== Thioredoxin-interacting protein (Txnip), Mus musculus ==

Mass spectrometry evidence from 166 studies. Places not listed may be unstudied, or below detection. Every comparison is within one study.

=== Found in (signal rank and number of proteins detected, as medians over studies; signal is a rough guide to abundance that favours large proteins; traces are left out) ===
- nucleus pulposus | no. 790 of 4300 (1 study)
- lung fibroblasts | no. 1500 of 7100 (1 study)
- forearm bone | no. 1800 of 6400 (1 study)
- pelvis | no. 1800 of 6100 (1 study)
- calvaria | no. 1600 of 4600 (1 study)
- femur | no. 2000 of 6200 (1 study)
- cardiomyocytes | no. 2100 of 5800 (2 studies, 2000 to 2300)
- RAW264.7 cells | no. 2000 of 5100 (4 studies, 870 to 2400)
- γδT17 cells | no. 2300 of 6100 (1 study)
- gastruloids | no. 2100 of 5000 (1 study)
- CGR8 cells | no. 2400 of 6000 (1 study)
- intestine | no. 2800 of 8000 (1 study)
- gonadal adipose tissue | no. 2600 of 6400 (1 study)
- spinal cord macrophages | no. 3000 of 8400 (1 study)
- epididymal white adipose tissue | no. 2600 of 6200 (3 studies, 2500 to 2700)
- subcutaneous adipose tissue | no. 3200 of 8700 (1 study)
- podocytes | no. 3000 of 7400 (1 study)
- jejunum | no. 3100 of 7600 (2 studies, 2800 to 3300)
- lung | no. 3200 of 7900 (7 studies, 1600 to 5500)
- thoracic aorta | no. 3200 of 7900 (1 study)
- left atrium | no. 2700 of 5500 (1 study)
- BMA3.1A7 cells | no. 2700 of 5500 (1 study)
- visceral adipose tissue | no. 3400 of 8700 (1 study)
- liver sinusoidal endothelial cells | no. 3000 of 6500 (1 study)
- cardiac outflow tract | no. 2900 of 6200 (1 study)
- skin fibroblasts | no. 2700 of 5400 (1 study)
- soleus muscle | no. 2600 of 4800 (3 studies, 2000 to 3300)
- subcutaneous white adipose tissue | no. 2900 of 6100 (3 studies, 2500 to 3100)
- heart | no. 2600 of 4900 (7 studies, 1800 to 4400)
- J774A.1 cells | no. 2900 of 5900 (1 study)
- stomach | no. 3400 of 7700 (3 studies, 2800 to 4600)
- brown adipose tissue | no. 2700 of 4700 (7 studies, 1400 to 4000)
- brain endothelial cells | no. 3400 of 7200 (1 study)
- cytotoxic T cells | no. 3200 of 6700 (4 studies, 2400 to 3600)
- embryonic stem cells | no. 2900 of 5300 (17 studies, middle half 2400 to 3200)
- heart left ventricle | no. 2900 of 5000 (3 studies, 2800 to 3100)
- right ventricle | no. 2800 of 4900 (3 studies, 2400 to 3000)
- colon | no. 3900 of 8800 (3 studies, 3600 to 4500)
- intestinal epithelial cells | no. 3600 of 7300 (1 study)
- macrophages | no. 3100 of 5500 (2 studies, 3000 to 3200)
- adipose tissue | no. 3400 of 6500 (1 study)
- IMG microglial cells | no. 3700 of 7700 (2 studies, 3100 to 4300)
- left ventricle | no. 3000 of 4900 (4 studies, 2500 to 3500)
- large intestine | no. 3600 of 7300 (1 study)
- glomeruli | no. 4200 of 9700 (1 study)
- CD4+ T cells | no. 3500 of 6600 (2 studies, 3300 to 3700)
- liver endothelial cells | no. 2700 of 4100 (1 study)
- right atrium | no. 3200 of 5500 (2 studies, 2900 to 3600)
- MH22a cells | no. 3500 of 6300 (1 study)
- cecum | no. 2900 of 4200 (1 study)
- hepatoma cells | no. 4200 of 8600 (1 study)
- bone marrow-derived macrophages | no. 3900 of 7100 (4 studies, 2400 to 4300)
- kidney | no. 3700 of 6600 (7 studies, 2900 to 4400)
- immortalized macrophages | no. 3300 of 4900 (1 study)
- small intestine | no. 3900 of 6900 (1 study)
- glomerulus | no. 3800 of 6300 (3 studies, 3700 to 4800)
- embryonic fibroblasts | no. 4300 of 8200 (3 studies, 3000 to 4300)
- ovary | no. 4000 of 6900 (2 studies, 3600 to 4300)
- immortalized bone marrow-derived macrophages | no. 3400 of 5100 (1 study)
- aorta | no. 3300 of 4800 (1 study)
- thymus | no. 4300 of 7900 (2 studies, 4000 to 4600)
- spleen | no. 4400 of 8200 (6 studies, 3800 to 5800)
- Ba/F3 cells | no. 3400 of 4900 (1 study)
- C2C12 cells | no. 4100 of 7200 (1 study)
- proximal colon | no. 3800 of 5900 (1 study)
- pericytes | no. 3500 of 5000 (1 study)
- mIMCD3 cells | no. 3600 of 5400 (1 study)
- testis | no. 4900 of 9600 (2 studies, 4300 to 5400)
- microglia | no. 4300 of 7400 (1 study)
- Th2 cells | no. 4200 of 7100 (1 study)
- distal colon | no. 3900 of 6000 (1 study)
- peritoneal macrophages | no. 4200 of 6800 (1 study)
- B cells | no. 4600 of 7500 (1 study)
- blood myeloid cells | no. 4100 of 6000 (1 study)
- CD8+ T cells | no. 4400 of 6700 (5 studies, 2800 to 5000)
- mast cells | no. 4400 of 6600 (1 study)
- embryo head | no. 4800 of 7400 (1 study)
- pancreas | no. 5000 of 7900 (1 study)
- colon epithelial cells | no. 5000 of 7700 (1 study)
- liver | no. 5100 of 7900 (5 studies, 3800 to 5600)
- muscle stem cells | no. 4700 of 6900 (1 study)
- pluripotent stem cells | no. 4800 of 7000 (1 study)
- mammary xenograft tumor (Homo sapiens with Mus musculus) | no. 5200 of 8100 (1 study)
- lymph node T cells | no. 4800 of 7000 (1 study)
- gonadal white adipocytes | no. 5100 of 7600 (1 study)
- kidney glomerulus | no. 5700 of 8800 (1 study)
- fibroblasts | no. 5500 of 7900 (1 study)

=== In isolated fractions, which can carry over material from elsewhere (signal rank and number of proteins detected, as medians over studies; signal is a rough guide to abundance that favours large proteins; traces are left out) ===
- bone marrow, membranes | no. 2600 of 8900 (1 study)

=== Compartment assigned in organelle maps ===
- plasma membrane (UniProt gives cytoplasm) | E14TG2a cells
- cytoplasm | liver

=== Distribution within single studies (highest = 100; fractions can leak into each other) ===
- gonadal adipose tissue 100, subcutaneous white adipose tissue 88, large intestine 70, small intestine 49, down to heart 34
- fractions of neural stem cells: nucleus 100, whole 82, cytosol 48
- fractions of 4T1 cells: small extracellular vesicles 100, motile vesicles 77, blebbisomes 67, large extracellular vesicles 48, down to 2800 g pellet 10

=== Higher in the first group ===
- Eif4a1 knockout vs wild type — splenic B cells from Cd23-cre mice activated for 24 h on CD40L-expressing feeder cells with IL-4 — 3.9x (n=3)
- TLR9 ligand added vs none, in wild-type B cells stimulated with anti-IgM and anti-CD40 — splenic CD23+ B cells from mice, purified and stimulated in vitro — 2.1x (n=4)
- TLR9 ligand added vs none, in Rock1 knockout B cells stimulated with anti-IgM and anti-CD40 — splenic CD23+ B cells from mice, purified and stimulated in vitro — 2.4x (n=4)
- anti-CD40 + IL-4 (40 h) vs naive — B cells purified from lymph nodes of adult C57BL/6 mice — 1.8x (n=3)
- anti-IgM + anti-CD40 (40 h) vs naive — B cells purified from lymph nodes of adult C57BL/6 mice — 2.6x (n=3)
- anti-IgM + IL-4 (40 h) vs naive — B cells purified from lymph nodes of adult C57BL/6 mice — 2.3x (n=3)
- 24 h starvation vs untreated — cultured Kras-driven mouse cancer cells (PMXS vector control line) — 1.7x (n=3)
- PD184352 (2 uM) vs no inhibitor, both GP33-stimulated for 24 h — CD8 T cells sorted from lymph nodes of P14 TCR-transgenic mice after in vitro peptide stimulation — 2.1x (n=3)
- C. rodentium-attached vs non-attached cells, wild-type infection at 6 dpi — EpCAM+ colonic epithelial cells sorted from distal colon of C57BL/6 mice — 1.8x (n=3)
- C. rodentium-attached vs non-attached cells, CRM12 infection at 6 dpi — EpCAM+ colonic epithelial cells sorted from distal colon of C57BL/6 mice — 1.6x (n=3)
- 200 nM halofuginone (5 h) vs untreated, in eIF2α S/S cells — mouse embryonic fibroblasts with wild-type eIF2α (S/S) — 1.6x (n=2)
- 200 nM halofuginone (5 h) vs untreated, in eIF2α A/A cells — mouse embryonic fibroblasts with non-phosphorylatable eIF2α (S51A, A/A) — 1.6x (n=2)
- 72 h of epiblast-like cell induction vs untreated — mouse embryonic stem cells (E14TG2a) differentiated towards epiblast-like cells — 2.5x (n=4)
- epiblast-like stem cells (72 h) vs 2iL ground state — mouse E14Tg2a embryonic stem cells — 2.4x (n=3)
- 2iL to serum/LIF for 1 day vs 2iL — mouse E14Tg2a embryonic stem cells — 2.2x (n=3)
- 2iL to serum/LIF for 3 days vs 2iL — mouse E14Tg2a embryonic stem cells — 1.9x (n=3)
- 2iL to serum/LIF for 7 days vs 2iL — mouse E14Tg2a embryonic stem cells — 2.3x (n=3)
- mTOR inhibitor (48 h) vs untreated — mouse E14 embryonic stem cells — 1.8x (n=3)
- Ctu1 knockout vs control, both with 50 nM rapamycin — mouse EPP2 pancreatic cancer cells with doxycycline-induced Cas9 — 1.9x (n=5)
- Elp3 knockout vs control, both with 50 nM rapamycin — mouse EPP2 pancreatic cancer cells with doxycycline-induced Cas9 — 2.2x (n=5)
- 50 nM rapamycin (40 h) vs DMSO in Elp3 knockout cells — mouse EPP2 pancreatic cancer cells with doxycycline-induced Cas9 — 1.6x (n=5)
- medium from Atg7 knockout adipocytes vs medium from wild type adipocytes, both on high-fat diet — medium conditioned for 24 h by gonadal white adipose tissue adipocytes from high-fat-diet-fed mice — 1.9x (n=4)
- day 4 neutrophils vs day 0 progenitors, control cells — neutrophils differentiated from mouse Hoxb8 cells for 4 days vs mouse Hoxb8 cell-derived progenitors, before differentiation — 4.6x (n=3)
- sepsis-associated acute kidney injury vs sepsis without kidney injury, both 24 h after LPS — kidney of adult male C57BL/6 mice — 1.9x (n=6)
- high-fat diet, L-NAME and chronic hypoxia vs standard chow diet — left ventricle of adult mice — 1.8x (n=5)
- AML1-ETO-driven vs MLL-AF9-driven leukemia — leukemia stem cell-enriched GFP+Kit+ bone marrow cells from mice transplanted with LSK cells transduced with an oncogene — 4x (n=4)
- CCl4 vs olive oil control — liver of male C57BL/6 mice — 1.6x (n=3)
- liver-specific Lonp1 knockout vs wild type — liver of mice — 1.9x (n=3)
- anoxia vs normoxia, both in stiff collagen matrix — NIH 3T3 mouse fibroblasts embedded in 3D collagen type I matrices — 13x (n=3)
- cerulein-induced acute pancreatitis vs sham — pancreas of mice — 2.6x (n=6)
- RANKL vs no RANKL, both with M-CSF and arginine — preosteoclasts derived from mouse bone marrow cells cultured with M-CSF — quantified only in RANKL + Arg (n=4)
- early pachytene vs zygotene spermatocytes — sorted male germ cells from mouse testis — quantified only in Early pachytene (n=3)

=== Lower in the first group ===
- activated vs naive — primary B cells from mouse lymph nodes — 2.7x (n=3)
- Zbed6 knockout vs wild type — C2C12 mouse myoblast cells — 1.7x
- CD3/CD28 activation for 24 h vs non-stimulated, empty vector — primary CD4+ T cells from mice transduced with an empty vector — 3.3x (n=4)
- CD3/CD28 activation for 48 h vs non-stimulated, empty vector — primary CD4+ T cells from mice transduced with an empty vector — 3.3x (n=4)
- late G1 (high phospho-Rb) vs G0/early G1 (low phospho-Rb) — activated OT-1 CD8 T cells expanded in culture from mouse lymph nodes, fixed and sorted by cell cycle phase — 1.6x (n=3)
- DSS colitis day 10 vs healthy — decellularized extracellular matrix of colon from mice — 1.8x (n=5)
- DSS colitis day 80 vs healthy — decellularized extracellular matrix of colon from mice — 1.7x (n=5)
- wild-type C. rodentium-attached cells (6 dpi) vs uninfected — EpCAM+ colonic epithelial cells sorted from distal colon of C57BL/6 mice — 1.5x (n=3)
- CRM12 C. rodentium-attached cells (6 dpi) vs uninfected — EpCAM+ colonic epithelial cells sorted from distal colon of C57BL/6 mice — 2x (n=3)
- Usp30 knockout vs wild type, IL-2 maintained — in vitro activated cytotoxic T lymphocytes from mouse, maintained in IL-2 — 4.3x (n=4)
- Usp30 knockout vs wild type, both restimulated with anti-CD3 for 4.5 h — in vitro activated cytotoxic T lymphocytes from mouse, maintained in IL-2 — 3.8x (n=4)
- 4.5 h anti-CD3 restimulation vs IL-2 only, wild type — in vitro activated cytotoxic T lymphocytes from mouse, maintained in IL-2 — 3.8x (n=4)
- cycloheximide vs none, during 4.5 h anti-CD3 restimulation, wild type — in vitro activated cytotoxic T lymphocytes from mouse, maintained in IL-2 — 2.8x (n=4)
- TCR restimulation (4 h) vs unstimulated — cytotoxic CD8+ T cells (CTL) generated in culture from P14 TCR-transgenic mouse lymphocytes — 8.9x (n=3)
- anti-CD3 restimulation (4.5 h) vs IL-2 maintained unstimulated, both untreated — mouse cytotoxic T lymphocytes (CD8+ effector T cells) expanded in culture — 8.1x (n=4)
- 48 h vs 0 h — mouse embryonic stem cell-derived gastruloids — 2.2x (n=3)
- 72 h vs 0 h — mouse embryonic stem cell-derived gastruloids — 2.8x (n=3)
- 96 h vs 0 h — mouse embryonic stem cell-derived gastruloids — 2.7x (n=3)
- 120 h vs 0 h — mouse embryonic stem cell-derived gastruloids — 3.3x (n=3)
- Rbm20 P635L knock-in vs wild type — NP-40 soluble fraction of left ventricles of 14-17 week old mice — 1.7x (n=6)
- wild-type Citrobacter rodentium infection vs uninfected — intestinal epithelial cells isolated from the colon of mice — 1.5x (n=2)
- 4 weeks vs 1 week of age — kidney of C57BL/6J mice — 1.5x (n=10)
- NPLC0393 vs no NPLC0393, both with CCl4 — liver of male C57BL/6 mice — 1.3x (n=3)
- hepatocyte Tsc1 knockout vs wild type — livers of adult female mice after 24 h fasting — 1.4x (n=4)
- hepatocyte Tsc1 knockout with RagA GTP vs wild type — livers of adult female mice after 24 h fasting — 1.8x (n=4)
- old (24 months) vs young (3 months) — whole lung of C57BL/6 mice — quantified only in young (n=4)
- 450 mOsm/l medium vs 350 mOsm/l control, both at 37 °C — quiescent primary lung fibroblasts from mice, grown to confluence in culture — 2.2x (n=2)
- Neisseria OMVs (50 µg/mL, 24 h) vs PBS — mouse macrophages in culture — 8.7x (n=3)
- LPS (100 ng/ml, 24 h) vs untrained — macrophages differentiated in culture from mouse Hoxb8 progenitors with M-CSF — 3.5x (n=4)
- poly(I:C) (10 µg/ml, 24 h) vs untrained — macrophages differentiated in culture from mouse Hoxb8 progenitors with M-CSF — 2.5x (n=4)
- IL-4 vs untreated — cultured primary mouse mast cells — 1.9x (n=4)
- IgE and IL-4 vs untreated — cultured primary mouse mast cells — 1.7x (n=4)
- IL-4 and IL-33 vs untreated — cultured primary mouse mast cells — 1.7x (n=4)
- IgE, IL-4 and IL-33 vs untreated — cultured primary mouse mast cells — 1.6x (n=4)
- Ndufs4 knockout vs non-targeting control — allograft tumors of mouse melanoma cells grown in C57BL/6 mice — 1.7x (n=4)
- IFN-γ and LPS (24 h) vs untreated — mouse RAW264.7 macrophage cell line — 2.9x (n=3, technical repeats)
- Pkp2 conditional knockout vs control — right ventricle of mice — 1.8x (n=5)
- zygotene vs leptotene spermatocytes — sorted male germ cells from mouse testis — quantified only in Leptotene (n=3)

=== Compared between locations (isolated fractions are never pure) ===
- nucleus vs cytosol — mouse neural stem cells — 2x higher (n=4)
- TIS vs parental cell lysate — Mus musculus T-cell blasts — quantified only in CD8 TIS (n=3)
- exosomes vs parental cell lysate — Mus musculus T-cell blasts — quantified only in CD8 exosomes (n=3)